Fecal bile acids of mice fed a high-fat diet ad libitum, light phase

These mice had free access to a high-fat diet, a standard way to induce diet-related obesity and metabolic disease. Stool was collected during the light phase, when mice normally rest and eat little. Bile acid composition in stool depends on liver synthesis, dietary fat and the gut bacteria that deconjugate and dehydroxylate bile acids.

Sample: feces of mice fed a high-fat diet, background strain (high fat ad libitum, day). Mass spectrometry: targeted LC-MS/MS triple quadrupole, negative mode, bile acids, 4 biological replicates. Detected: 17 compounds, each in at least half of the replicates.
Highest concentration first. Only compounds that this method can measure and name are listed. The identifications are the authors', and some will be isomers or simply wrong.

Deoxycholic acid; Hyodeoxycholic acid; Omega-muricholic acid; Lithocholic acid; beta-Muricholic acid; alpha-Muricholic acid; Cholic acid; Hyocholic acid; Taurocholic acid; Tauroursodeoxycholic acid or Taurohyodeoxycholic acid; Glycolithocholic acid; Taurodeoxycholic acid; Taurochenodeoxycholic acid; Glycocholic acid; Glycodeoxycholic acid.
Glycochenodeoxycholic acid; Glycohyodeoxycholic acid or Glycoursodeoxycholic acid.

Deoxycholic acid dominates, ahead of hyodeoxycholic, omega-muricholic and lithocholic acid, all products of bacterial metabolism. The rodent-specific muricholic acids make up a sizeable part of the profile, as expected in mice.